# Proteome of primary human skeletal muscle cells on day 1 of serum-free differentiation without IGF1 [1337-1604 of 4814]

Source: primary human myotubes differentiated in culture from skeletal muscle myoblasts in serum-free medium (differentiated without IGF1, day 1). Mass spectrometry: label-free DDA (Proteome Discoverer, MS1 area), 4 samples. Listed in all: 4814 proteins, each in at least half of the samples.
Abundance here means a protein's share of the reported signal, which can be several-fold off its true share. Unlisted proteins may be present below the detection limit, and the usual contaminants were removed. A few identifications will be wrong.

1337. Rho-related GTP-binding protein RhoG (RHOG)  130 ppm
1338. Secretory carrier-associated membrane protein 3 (SCAMP3)  130 ppm
1339. Malignant T-cell-amplified sequence 1 (MCTS1)  130 ppm
1340. Serine/threonine-protein phosphatase 2A 56 kDa regulatory subunit delta isoform (PPP2R5D)  130 ppm
1341. Coiled-coil domain-containing protein 9 (CCDC9)  130 ppm
1342. Protein numb homolog (NUMB)  130 ppm
1343. 26S proteasome non-ATPase regulatory subunit 12 (PSMD12)  130 ppm
1344. Protein LZIC (LZIC)  130 ppm
1345. SPATS2-like protein (SPATS2L)  130 ppm
1346. Beta-2-microglobulin (B2M)  130 ppm
1347. Inhibitor of nuclear factor kappa-B kinase-interacting protein (IKBIP)  130 ppm
1348. Enoyl-CoA delta isomerase 1, mitochondrial (ECI1)  130 ppm
1349. ATP-dependent RNA helicase DHX15 (DHX15)  130 ppm
1350. AP-1 complex subunit mu-1 (AP1M1)  130 ppm
1351. Vasodilator-stimulated phosphoprotein (VASP)  130 ppm
1352. Dynamin-2 (DNM2)  130 ppm
1353. Nuclear receptor corepressor 2 (NCOR2)  130 ppm
1354. Neurotrimin (NTM)  130 ppm
1355. Constitutive coactivator of peroxisome proliferator-activated receptor gamma (FAM120B)  130 ppm
1356. SUMO-activating enzyme subunit 1 (SAE1)  130 ppm
1357. Phenylalanine--tRNA ligase beta subunit (FARSB)  130 ppm
1358. E3 ubiquitin-protein ligase listerin (LTN1)  130 ppm
1359. Calcium/calmodulin-dependent protein kinase type II subunit delta (CAMK2D)  130 ppm
1360. Keratin, type I cytoskeletal 18 (KRT18)  130 ppm
1361. Disintegrin and metalloproteinase domain-containing protein 10 (ADAM10)  130 ppm
1362. Heterogeneous nuclear ribonucleoprotein U-like protein 1 (HNRNPUL1)  130 ppm
1363. Nuclear pore complex protein Nup50 (NUP50)  130 ppm
1364. Nuclear envelope pore membrane protein POM 121C (POM121C)  130 ppm
1365. Phosphatidylinositol transfer protein beta isoform (PITPNB)  130 ppm
1366. Carnitine O-palmitoyltransferase 1, liver isoform (CPT1A)  130 ppm
1367. Protein PML (PML)  130 ppm
1368. Isocitrate dehydrogenase [NAD] subunit alpha, mitochondrial (IDH3A)  130 ppm
1369. Thioredoxin-like protein 1 (TXNL1)  130 ppm
1370. Patatin-like phospholipase domain-containing protein 2 (PNPLA2)  130 ppm
1371. Plasma membrane calcium-transporting ATPase 4 (ATP2B4)  130 ppm
1372. Ras-related protein Rab-18 (RAB18)  130 ppm
1373. Dynactin subunit 1 (DCTN1)  130 ppm
1374. Far upstream element-binding protein 3 (FUBP3)  130 ppm
1375. SH3 domain-containing kinase-binding protein 1 (SH3KBP1)  130 ppm
1376. Ribonucleoside-diphosphate reductase subunit M2 B (RRM2B)  130 ppm
1377. Farnesyl pyrophosphate synthase (FDPS)  130 ppm
1378. A-kinase anchor protein 12 (AKAP12)  130 ppm
1379. COP9 signalosome complex subunit 2 (COPS2)  130 ppm
1380. Putative RNA-binding protein Luc7-like 2 (LUC7L2)  130 ppm
1381. Eukaryotic translation initiation factor 1A, X-chromosomal (EIF1AX)  130 ppm
1382. Collagen alpha-1(XVIII) chain (COL18A1)  130 ppm
1383. ATPase family AAA domain-containing protein 3A (ATAD3A)  130 ppm
1384. Splicing factor 3B subunit 2 (SF3B2)  130 ppm
1385. Synaptogyrin-1 (SYNGR1)  130 ppm
1386. Nucleobindin-2 (NUCB2)  130 ppm
1387. Transmembrane emp24 domain-containing protein 5 (TMED5)  130 ppm
1388. Ataxin-10 (ATXN10)  130 ppm
1389. Beta-galactosidase (GLB1)  130 ppm
1390. Alpha-galactosidase A (GLA)  130 ppm
1391. Guanine nucleotide-binding protein-like 3 (GNL3)  130 ppm
1392. Epoxide hydrolase 1 (EPHX1)  130 ppm
1393. Thimet oligopeptidase (THOP1)  130 ppm
1394. Dynactin subunit 3 (DCTN3)  130 ppm
1395. Deoxycytidylate deaminase (DCTD)  130 ppm
1396. Eukaryotic translation initiation factor 4B (EIF4B)  130 ppm
1397. V-type proton ATPase catalytic subunit A (ATP6V1A)  130 ppm
1398. Glutathione S-transferase Mu 2 (GSTM2)  130 ppm
1399. COP9 signalosome complex subunit 6 (COPS6)  130 ppm
1400. Ribosomal L1 domain-containing protein 1 (RSL1D1)  130 ppm
1401. Sorting nexin-12 (SNX12)  130 ppm
1402. Mitogen-activated protein kinase 9 (MAPK9)  130 ppm
1403. Conserved oligomeric Golgi complex subunit 2 (COG2)  130 ppm
1404. Protein phosphatase 1 regulatory subunit 7 (PPP1R7)  130 ppm
1405. Transcription elongation factor SPT5 (SUPT5H)  130 ppm
1406. Nuclease EXOG, mitochondrial (EXOG)  130 ppm
1407. Serine/threonine-protein phosphatase 2A 55 kDa regulatory subunit B alpha isoform (PPP2R2A)  130 ppm
1408. Profilin-2 (PFN2)  130 ppm
1409. Valine--tRNA ligase (VARS1)  130 ppm
1410. ADP-ribosylation factor 5 (ARF5)  130 ppm
1411. Sorting nexin-1 (SNX1)  130 ppm
1412. Sideroflexin-1 (SFXN1)  130 ppm
1413. GDH/6PGL endoplasmic bifunctional protein (H6PD)  130 ppm
1414. Synaptosomal-associated protein 29 (SNAP29)  130 ppm
1415. U2 small nuclear ribonucleoprotein B'' (SNRPB2)  130 ppm
1416. Polymerase delta-interacting protein 2 (POLDIP2)  130 ppm
1417. Aldo-keto reductase family 1 member C3 (AKR1C3)  130 ppm
1418. UDP-N-acetylhexosamine pyrophosphorylase-like protein 1 (UAP1L1)  130 ppm
1419. COP9 signalosome complex subunit 3 (COPS3)  130 ppm
1420. Pyridoxal kinase (PDXK)  130 ppm
1421. Echinoderm microtubule-associated protein-like 4 (EML4)  130 ppm
1422. Splicing factor 1 (SF1)  130 ppm
1423. Mitochondrial fission 1 protein (FIS1)  130 ppm
1424. NHL repeat-containing protein 2 (NHLRC2)  120 ppm
1425. Tumor protein p53-inducible protein 11 (TP53I11)  120 ppm
1426. Vacuolar protein sorting-associated protein 33A (VPS33A)  120 ppm
1427. Notchless protein homolog 1 (NLE1)  120 ppm
1428. EH domain-containing protein 4 (EHD4)  120 ppm
1429. Cleavage and polyadenylation specificity factor subunit 6 (CPSF6)  120 ppm
1430. Phenylalanine--tRNA ligase alpha subunit (FARSA)  120 ppm
1431. Guanine nucleotide-binding protein subunit alpha-11 (GNA11)  120 ppm
1432. Synaptosomal-associated protein 23 (SNAP23)  120 ppm
1433. Kinesin-like protein KIF13A (KIF13A)  120 ppm
1434. Apoptosis inhibitor 5 (API5)  120 ppm
1435. GMP synthase [glutamine-hydrolyzing] (GMPS)  120 ppm
1436. Dystroglycan 1 (DAG1)  120 ppm
1437. Aldo-keto reductase family 1 member B15 (AKR1B15)  120 ppm
1438. Serine beta-lactamase-like protein LACTB, mitochondrial (LACTB)  120 ppm
1439. Adenosine kinase (ADK)  120 ppm
1440. Tumor protein p63-regulated gene 1-like protein (TPRG1L)  120 ppm
1441. Integrator complex subunit 13 (INTS13)  120 ppm, detected in 3 of 4
1442. Elongation factor Ts, mitochondrial (TSFM)  120 ppm
1443. Ceramide synthase 2 (CERS2)  120 ppm
1444. Guanylate-binding protein 1 (GBP1)  120 ppm
1445. Caveolae-associated protein 3 (CAVIN3)  120 ppm
1446. Zinc transporter SLC39A7 (SLC39A7)  120 ppm
1447. Leukotriene A-4 hydrolase (LTA4H)  120 ppm
1448. C-terminal-binding protein 1 (CTBP1)  120 ppm
1449. Prolyl endopeptidase FAP (FAP)  120 ppm
1450. Ubiquitin conjugation factor E4 A (UBE4A)  120 ppm
1451. Thyroid hormone receptor-associated protein 3 (THRAP3)  120 ppm
1452. NPC intracellular cholesterol transporter 2 (NPC2)  120 ppm
1453. Purine nucleoside phosphorylase (PNP)  120 ppm
1454. Catenin delta-1 (CTNND1)  120 ppm
1455. VPS35 endosomal protein-sorting factor-like (VPS35L)  120 ppm
1456. Stalled ribosome sensor GCN1 (GCN1)  120 ppm
1457. Sperm-associated antigen 7 (SPAG7)  120 ppm
1458. Nuclear pore complex protein Nup85 (NUP85)  120 ppm
1459. WD repeat-containing protein 26 (WDR26)  120 ppm
1460. THO complex subunit 6 (THOC6)  120 ppm
1461. COP9 signalosome complex subunit 8 (COPS8)  120 ppm
1462. Mitochondrial import inner membrane translocase subunit TIM50 (TIMM50)  120 ppm
1463. Nucleolar protein 14 (NOP14)  120 ppm
1464. GRIP1-associated protein 1 (GRIPAP1)  120 ppm
1465. Cullin-4B (CUL4B)  120 ppm
1466. UBX domain-containing protein 6 (UBXN6)  120 ppm
1467. Protein SON (SON)  120 ppm
1468. Vinexin (SORBS3)  120 ppm
1469. UV excision repair protein RAD23 homolog A (RAD23A)  120 ppm
1470. E3 ubiquitin/ISG15 ligase TRIM25 (TRIM25)  120 ppm
1471. Endophilin-A2 (SH3GL1)  120 ppm
1472. Cleavage and polyadenylation specificity factor subunit 7 (CPSF7)  120 ppm
1473. Charged multivesicular body protein 2a (CHMP2A)  120 ppm
1474. Collagen alpha-2(VI) chain (COL6A2)  120 ppm
1475. Apoptotic chromatin condensation inducer in the nucleus (ACIN1)  120 ppm
1476. Leucine-rich repeat flightless-interacting protein 1 (LRRFIP1)  120 ppm
1477. Tumor susceptibility gene 101 protein (TSG101)  120 ppm
1478. Cytochrome b-c1 complex subunit 7 (UQCRB)  120 ppm
1479. Ras-related protein Rab-4A (RAB4A)  120 ppm
1480. Syntaxin-12 (STX12)  120 ppm
1481. Probable U3 small nucleolar RNA-associated protein 11 (UTP11)  120 ppm
1482. Extended synaptotagmin-2 (ESYT2)  120 ppm
1483. Beta-hexosaminidase subunit alpha (HEXA)  120 ppm
1484. Cytoplasmic dynein 1 light intermediate chain 2 (DYNC1LI2)  120 ppm
1485. KN motif and ankyrin repeat domain-containing protein 2 (KANK2)  120 ppm
1486. Clathrin light chain A (CLTA)  120 ppm
1487. Quinone oxidoreductase PIG3 (TP53I3)  120 ppm
1488. Prefoldin subunit 5 (PFDN5)  120 ppm
1489. Protein diaphanous homolog 2 (DIAPH2)  120 ppm
1490. Eukaryotic initiation factor 4A-III (EIF4A3)  120 ppm
1491. Chitinase domain-containing protein 1 (CHID1)  120 ppm
1492. Nucleobindin-1 (NUCB1)  120 ppm
1493. Peptidylprolyl isomerase domain and WD repeat-containing protein 1 (PPWD1)  120 ppm
1494. Transmembrane 9 superfamily member 2 (TM9SF2)  120 ppm
1495. Integrin alpha-7 (ITGA7)  120 ppm
1496. CCR4-NOT transcription complex subunit 2 (CNOT2)  120 ppm
1497. Poly(U)-binding-splicing factor PUF60 (PUF60)  120 ppm
1498. NADH dehydrogenase [ubiquinone] iron-sulfur protein 2, mitochondrial (NDUFS2)  120 ppm
1499. Delta-sarcoglycan (SGCD)  120 ppm
1500. Tubulin-specific chaperone A (TBCA)  120 ppm
1501. Protein lin-7 homolog C (LIN7C)  120 ppm
1502. Signal recognition particle subunit SRP68 (SRP68)  120 ppm
1503. Ankycorbin (RAI14)  120 ppm
1504. Splicing factor 3B subunit 6 (SF3B6)  120 ppm
1505. U6 snRNA-associated Sm-like protein LSm2 (LSM2)  120 ppm
1506. Derlin-1 (DERL1)  120 ppm
1507. Arf-GAP with SH3 domain, ANK repeat and PH domain-containing protein 2 (ASAP2)  120 ppm
1508. Calcium-binding protein 39 (CAB39)  120 ppm
1509. ER lumen protein-retaining receptor 1 (KDELR1)  120 ppm
1510. Acyl-protein thioesterase 2 (LYPLA2)  120 ppm
1511. Chondroitin sulfate proteoglycan 4 (CSPG4)  120 ppm
1512. Carbonyl reductase [NADPH] 3 (CBR3)  120 ppm
1513. Phostensin (PPP1R18)  120 ppm
1514. Protein zer-1 homolog (ZER1)  120 ppm
1515. Transcription factor A, mitochondrial (TFAM)  120 ppm
1516. Procollagen galactosyltransferase 1 (COLGALT1)  120 ppm
1517. DNA topoisomerase 2-beta (TOP2B)  120 ppm
1518. Protein flightless-1 homolog (FLII)  120 ppm
1519. Frizzled-7 (FZD7)  120 ppm
1520. Regulator of chromosome condensation (RCC1)  120 ppm
1521. Xaa-Pro aminopeptidase 1 (XPNPEP1)  110 ppm
1522. Membrane cofactor protein (CD46)  110 ppm
1523. NADH dehydrogenase [ubiquinone] iron-sulfur protein 3, mitochondrial (NDUFS3)  110 ppm
1524. Pyruvate kinase PKLR (PKLR)  110 ppm
1525. Peptidyl-prolyl cis-trans isomerase FKBP4 (FKBP4)  110 ppm
1526. ATP synthase peripheral stalk subunit d, mitochondrial (ATP5PD)  110 ppm
1527. Glycerol-3-phosphate phosphatase (PGP)  110 ppm
1528. Cytoplasmic dynein 1 intermediate chain 1 (DYNC1I1)  110 ppm
1529. Stomatin-like protein 2, mitochondrial (STOML2)  110 ppm
1530. Leucine--tRNA ligase, cytoplasmic (LARS1)  110 ppm
1531. Transferrin receptor protein 1 (TFRC)  110 ppm
1532. Melanoma inhibitory activity protein 2 (MIA2)  110 ppm
1533. Ras-related protein Rab-8B (RAB8B)  110 ppm
1534. SRA stem-loop-interacting RNA-binding protein, mitochondrial (SLIRP)  110 ppm
1535. RWD domain-containing protein 1 (RWDD1)  110 ppm
1536. Kinesin light chain 1 (KLC1)  110 ppm
1537. Ras-related protein Rab-43 (RAB43)  110 ppm
1538. Fibulin-1 (FBLN1)  110 ppm
1539. Protein-arginine deiminase type-2 (PADI2)  110 ppm
1540. Lysosomal acid glucosylceramidase (GBA1)  110 ppm
1541. Beta-1,4-galactosyltransferase 1 (B4GALT1)  110 ppm
1542. Adenylate kinase isoenzyme 5 (AK5)  110 ppm
1543. Protein NipSnap homolog 2 (NIPSNAP2)  110 ppm
1544. General vesicular transport factor p115 (USO1)  110 ppm
1545. Adenylosuccinate synthetase isozyme 2 (ADSS2)  110 ppm
1546. Histone-binding protein RBBP4 (RBBP4)  110 ppm
1547. GDP-fucose protein O-fucosyltransferase 1 (POFUT1)  110 ppm
1548. Histone-binding protein RBBP7 (RBBP7)  110 ppm
1549. Tyrosine-protein phosphatase non-receptor type 11 (PTPN11)  110 ppm
1550. Ras-related protein Rab-3B (RAB3B)  110 ppm
1551. 5'-3' exonuclease PLD3 (PLD3)  110 ppm
1552. Ribose-phosphate pyrophosphokinase 2 (PRPS2)  110 ppm
1553. Thrombospondin-1 (THBS1)  110 ppm
1554. Palmitoyl-protein thioesterase ABHD10, mitochondrial (ABHD10)  110 ppm
1555. Signal recognition particle receptor subunit beta (SRPRB)  110 ppm
1556. Junctional sarcoplasmic reticulum protein 1 (JSRP1)  110 ppm
1557. Trifunctional purine biosynthetic protein adenosine-3 (GART)  110 ppm
1558. Arginyl-tRNA--protein transferase 1 (ATE1)  110 ppm
1559. Oligoribonuclease, mitochondrial (REXO2)  110 ppm
1560. Heat shock-related 70 kDa protein 2 (HSPA2)  110 ppm
1561. FYVE, RhoGEF and PH domain-containing protein 4 (FGD4)  110 ppm
1562. U5 small nuclear ribonucleoprotein 200 kDa helicase (SNRNP200)  110 ppm
1563. Cytoplasmic FMR1-interacting protein 1 (CYFIP1)  110 ppm
1564. Troponin T, cardiac muscle (TNNT2)  110 ppm
1565. Erlin-1 (ERLIN1)  110 ppm
1566. Peptidyl-prolyl cis-trans isomerase FKBP11 (FKBP11)  110 ppm
1567. Density-regulated protein (DENR)  110 ppm
1568. Translocation protein SEC62 (SEC62)  110 ppm
1569. Na(+)/H(+) exchange regulatory cofactor NHE-RF2 (NHERF2)  110 ppm
1570. Cadherin-15 (CDH15)  110 ppm
1571. Golgi reassembly-stacking protein 2 (GORASP2)  110 ppm
1572. Ribosome quality control complex subunit TCF25 (TCF25)  110 ppm
1573. Fibronectin type III domain-containing protein 3B (FNDC3B)  110 ppm
1574. Glutamine--fructose-6-phosphate aminotransferase [isomerizing] 2 (GFPT2)  110 ppm
1575. AH receptor-interacting protein (AIP)  110 ppm
1576. Ran-binding protein 3 (RANBP3)  110 ppm
1577. Nucleolysin TIAR (TIAL1)  110 ppm
1578. E3 UFM1-protein ligase 1 (UFL1)  110 ppm
1579. Protein LSM12 (LSM12)  110 ppm
1580. Cell surface glycoprotein MUC18 (MCAM)  110 ppm
1581. YTH domain-containing protein 1 (YTHDC1)  110 ppm
1582. Trafficking protein particle complex subunit 5 (TRAPPC5)  110 ppm
1583. CTP synthase 1 (CTPS1)  110 ppm
1584. Chromobox protein homolog 1 (CBX1)  110 ppm
1585. Integrin alpha-5 (ITGA5)  110 ppm
1586. NIF3-like protein 1 (NIF3L1)  110 ppm
1587. Zinc finger protein-like 1 (ZFPL1)  110 ppm
1588. D-aminoacyl-tRNA deacylase 1 (DTD1)  110 ppm
1589. Calcium uniporter protein, mitochondrial (MCU)  110 ppm
1590. Branched-chain-amino-acid aminotransferase, cytosolic (BCAT1)  110 ppm
1591. Dehydrogenase/reductase SDR family member 4 (DHRS4)  110 ppm
1592. Dipeptidyl peptidase 1 (CTSC)  110 ppm
1593. TIP41-like protein (TIPRL)  110 ppm
1594. Apoptosis-inducing factor 1, mitochondrial (AIFM1)  110 ppm
1595. Rap1 GTPase-GDP dissociation stimulator 1 (RAP1GDS1)  110 ppm
1596. Myosin phosphatase Rho-interacting protein (MPRIP)  110 ppm
1597. Dynein light chain roadblock-type 1 (DYNLRB1)  110 ppm
1598. Lon protease homolog, mitochondrial (LONP1)  110 ppm
1599. Cysteine--tRNA ligase, cytoplasmic (CARS1)  110 ppm
1600. Eukaryotic translation initiation factor 3 subunit J (EIF3J)  110 ppm
1601. Programmed cell death protein 10 (PDCD10)  110 ppm
1602. RNA-binding protein Musashi homolog 2 (MSI2)  110 ppm
1603. Nuclear pore complex protein Nup153 (NUP153)  110 ppm
1604. Caspase-3 (CASP3)  110 ppm